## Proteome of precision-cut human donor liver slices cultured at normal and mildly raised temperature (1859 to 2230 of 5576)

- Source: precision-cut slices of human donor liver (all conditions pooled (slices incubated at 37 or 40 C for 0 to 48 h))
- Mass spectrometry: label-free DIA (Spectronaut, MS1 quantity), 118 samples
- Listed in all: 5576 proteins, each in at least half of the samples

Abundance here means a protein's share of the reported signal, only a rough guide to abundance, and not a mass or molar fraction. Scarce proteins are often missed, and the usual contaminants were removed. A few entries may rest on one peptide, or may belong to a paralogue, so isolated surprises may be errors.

| gene name | share (ppm) |
| --- | --- |
| GGACT | 52 |
| PPL | 52 |
| DYNLL2 | 52 |
| SLCO2B1 | 52 |
| CYP20A1 | 52 |
| TNPO1 | 52 |
| PACSIN2 | 52 |
| COQ5 | 52 |
| DYNLL1 | 52 |
| LCLAT1 | 52 |
| LRG1 | 52 |
| ATP6V1G1 | 52 |
| CLPTM1L | 52 |
| EMC7 | 52 |
| RAB8B | 52 |
| BBOX1 | 52 |
| PRMT8 | 51 |
| PRKAB2 | 51 |
| CPNE1 | 51 |
| PREP | 51 |
| PPCS | 51 |
| USP44 | 51 |
| ABCC1 | 51 |
| LCK | 51 |
| TIMM50 | 51 |
| C6orf120 | 51 |
| TMEM165 | 51 |
| HTT | 51 |
| SF3B6 | 51 |
| BST2 | 51 |
| RINT1 | 51 |
| ABRACL | 51 |
| PRMT5 | 51 |
| PTGFRN | 51 |
| NOP56 | 50 |
| MRPS34 | 50 |
| ATP6AP1 | 50 |
| CIAO1 | 50 |
| ASMTL | 50 |
| ANKFY1 | 50 |
| DEF6 | 50 |
| CASK | 50 |
| PCNA | 50 |
| ACSM3 | 50 |
| ANGPTL6 | 50 |
| CDK5RAP3 | 50 |
| FUCA2 | 50 |
| RHOT1 | 50 |
| IDI1 | 50 |
| TRIM28 | 50 |
| F11R | 50 |
| SEC24A | 50 |
| LUM | 50 |
| CDH2 | 50 |
| SNU13 | 50 |
| VPS4B | 50 |
| GOLGA2 | 50 |
| NDUFA3 | 50 |
| ME1 | 50 |
| CNPY2 | 49 |
| RPS27 | 49 |
| PLGRKT | 49 |
| SIAE | 49 |
| KYAT3 | 49 |
| NAP1L4 | 49 |
| USP9X | 49 |
| TTLL12 | 49 |
| ABCF1 | 49 |
| TMEM245 | 49 |
| AADAT | 49 |
| FGGY | 49 |
| EIF4G2 | 49 |
| PFN2 | 49 |
| SPPL2A | 49 |
| NFS1 | 49 |
| NAP1L1 | 49 |
| P2RX4 | 49 |
| UBA6 | 49 |
| LARP7 | 49 |
| MFAP4 | 49 |
| KALRN | 49 |
| MT-ND1 | 49 |
| GPS1 | 48 |
| AMPD2 | 48 |
| CCDC50 | 48 |
| SARNP | 48 |
| CELSR3 | 48 |
| THNSL1 | 48 |
| MRGPRG-AS1 | 48 |
| CZIB | 48 |
| RANBP3 | 48 |
| COX5B | 48 |
| SLC16A2 | 48 |
| CNTFR | 48 |
| ASPN | 48 |
| MYO18A | 48 |
| TMX2 | 48 |
| C4B | 48 |
| ARSB | 48 |
| QNG1 | 48 |
| PLPP3 | 48 |
| ACAD8 | 48 |
| VKORC1L1 | 48 |
| PMVK | 47 |
| EMILIN1 | 47 |
| TMEM222 | 47 |
| CUL1 | 47 |
| CDC40 | 47 |
| PPP2R5D | 47 |
| PSMD6 | 47 |
| MME | 47 |
| PICALM | 47 |
| MEMO1 | 47 |
| LARS1 | 47 |
| PABPN1 | 47 |
| SELENOF | 47 |
| MT-CO3 | 47 |
| AP1S1 | 47 |
| C1QC | 47 |
| GFM1 | 47 |
| LANCL1 | 47 |
| SAFB | 47 |
| FCER1G | 47 |
| XPNPEP3 | 47 |
| NUCB2 | 47 |
| LAMTOR2 | 47 |
| CBFB | 47 |
| COPS6 | 47 |
| CCDC51 | 46 |
| FN3KRP | 46 |
| TAPBP | 46 |
| SEC24B | 46 |
| DDX17 | 46 |
| FARSA | 46 |
| PRPF40A | 46 |
| SEC23IP | 46 |
| NUDCD2 | 46 |
| SNRNP70 | 46 |
| F11 | 46 |
| P3H1 | 46 |
| SNX2 | 46 |
| FCN3 | 46 |
| APOD | 46 |
| NUTF2 | 46 |
| IBA57 | 46 |
| D2HGDH | 46 |
| GLG1 | 46 |
| NDUFA5 | 46 |
| COLGALT1 | 46 |
| EFHD2 | 46 |
| COX7A2L | 46 |
| SNRNP200 | 46 |
| SUN2 | 46 |
| HTRA2 | 45 |
| HLA-DPB1 | 45 |
| SNRPE | 45 |
| RBBP7 | 45 |
| GLS2 | 45 |
| DBNL | 45 |
| GOLM2 | 45 |
| CDH1 | 45 |
| PLS1 | 45 |
| GOLIM4 | 45 |
| PARVB | 45 |
| CTBP1 | 45 |
| THOP1 | 45 |
| TMEM214 | 45 |
| AFDN | 45 |
| PAK2 | 45 |
| CPPED1 | 45 |
| HMGB2 | 45 |
| DPY19L1 | 45 |
| POLG | 45 |
| NOMO3/NOMO2 | 45 |
| MX1 | 45 |
| PTGR3 | 44 |
| PLIN3 | 44 |
| ATP6V0A1 | 44 |
| ADD3 | 44 |
| GYG2 | 44 |
| LNPK | 44 |
| ITGB2 | 44 |
| NOP58 | 44 |
| CLUH | 44 |
| MPI | 44 |
| F9 | 44 |
| PAIP1 | 44 |
| COA6 | 44 |
| UFD1 | 44 |
| TIMP1 | 44 |
| EIF1 | 44 |
| NCSTN | 44 |
| XPNPEP1 | 44 |
| SRM | 44 |
| CA14 | 44 |
| APOL3 | 44 |
| AP3D1 | 43 |
| RTCA | 43 |
| ABCB4 | 43 |
| YBX1 | 43 |
| CARS1 | 43 |
| ITGAM | 43 |
| WASH3P/WASH2P | 43 |
| EEA1 | 43 |
| GNA11 | 43 |
| ARL8B | 43 |
| RAB21 | 43 |
| TOR1A | 43 |
| HINT1 | 43 |
| DLG1 | 43 |
| CTSS | 43 |
| SLC27A3 | 43 |
| PDF | 43 |
| DMAC2L | 43 |
| ATP6V0D1 | 43 |
| OXA1L | 43 |
| AOC2 | 43 |
| FKBP8 | 43 |
| PRKCA | 43 |
| OSGEP | 43 |
| SCYL1 | 43 |
| SCRN2 | 43 |
| GNS | 43 |
| DIP2B | 43 |
| HNRNPUL1 | 42 |
| SULT1E1 | 42 |
| SMIM20 | 42 |
| NEDD8 | 42 |
| MRPL44 | 42 |
| ELMOD2 | 42 |
| VPS33B | 42 |
| YIPF4 | 42 |
| RDH14 | 42 |
| CNPY3 | 42 |
| IYD | 42 |
| SLC4A2 | 42 |
| FBN2 | 42 |
| PCMT1 | 42 |
| NACA | 42 |
| FTSJ3 | 42 |
| AGPAT3 | 42 |
| NUFIP2 | 42 |
| GPR89A/GPR89B | 42 |
| SERPINB9 | 42 |
| KPNA1 | 42 |
| SLC43A1 | 42 |
| MCEE | 42 |
| PDHX | 41 |
| MRPL15 | 41 |
| EXOC3L4 | 41 |
| TGOLN2 | 41 |
| TMPO | 41 |
| RUVBL1 | 41 |
| ZDHHC5 | 41 |
| TSPAN8 | 41 |
| EIF2B3 | 41 |
| STAB2 | 41 |
| ATPAF1 | 41 |
| PI4KA | 41 |
| CPM | 41 |
| CRIP2 | 41 |
| NDUFA7 | 41 |
| SNX6 | 41 |
| DCHS2 | 41 |
| ATP8B1 | 41 |
| ATP2B1 | 41 |
| CFHR2 | 41 |
| RAB32 | 41 |
| DEK | 41 |
| CISD3 | 41 |
| CDC42BPB | 41 |
| ARFGAP3 | 41 |
| CHMP1B | 41 |
| ATP11C | 40 |
| ARSA | 40 |
| C8A | 40 |
| EPB41L1 | 40 |
| IGSF8 | 40 |
| RPA2 | 40 |
| ADSL | 40 |
| ACSF3 | 40 |
| ACP1 | 40 |
| FNTA | 40 |
| JAGN1 | 40 |
| EIF1AX | 40 |
| IGHA1 | 40 |
| JTB | 40 |
| PSME3 | 40 |
| CYP4V2 | 40 |
| PRPH | 40 |
| ATP9A | 40 |
| AHSA1 | 40 |
| LHPP | 40 |
| RAB17 | 40 |
| CTSH | 40 |
| ALG2 | 40 |
| GLRX | 40 |
| AHNAK2 | 40 |
| ACOT8 | 40 |
| FAM114A1 | 40 |
| SLC19A3 | 40 |
| PDXP | 39 |
| ACYP2 | 39 |
| SNX1 | 39 |
| APOO | 39 |
| MAP1LC3B2/MAP1LC3B/MAP1LC3A | 39 |
| CST3 | 39 |
| ALG6 | 39 |
| COPS2 | 39 |
| LYPLA2 | 39 |
| PPP2R2A | 39 |
| TMEM177 | 39 |
| NHERF1 | 39 |
| ATL2 | 39 |
| CACYBP | 39 |
| SEPSECS | 39 |
| TAT | 39 |
| PHLPP1 | 39 |
| GSTM3 | 39 |
| FARP1 | 39 |
| SLC16A7 | 39 |
| ACACA | 39 |
| EHD4 | 39 |
| SLC38A4 | 39 |
| PRMT1 | 39 |
| EIF5B | 38 |
| EIF4B | 38 |
| LSM4 | 38 |
| ENOPH1 | 38 |
| AUP1 | 38 |
| TSFM | 38 |
| CTTN | 38 |
| EWSR1 | 38 |
| ENOSF1 | 38 |
| DYNC1LI2 | 38 |
| PPP5C | 38 |
| IST1 | 38 |
| CD46 | 38 |
| STX5 | 38 |
| POLG2 | 38 |
| TK2 | 38 |
| NT5DC1 | 38 |
| CAPN5 | 38 |
| TOR1B | 38 |
| SLC35A4 | 38 |
| IFI30 | 38 |
| RAB13 | 38 |
| VAC14 | 38 |
| TMEM254 | 38 |
| APOA5 | 38 |
| PTK2 | 38 |
| YIPF3 | 38 |
| RTRAF | 38 |
| SURF1 | 38 |
| TIMM21 | 38 |
| CBX3 | 37 |
| PPT1 | 37 |
| RAB4B | 37 |
| S100A13 | 37 |
| PZP | 37 |
| CARS2 | 37 |
| RNPS1 | 37 |
| IPO9 | 37 |
| DCTN4 | 37 |
| CALU | 37 |
| PEPD | 37 |
| PIR | 37 |
| DTX3L | 37 |
| PEX11B | 37 |
| SPTBN2 | 37 |
| MTX1 | 37 |
| ERH | 37 |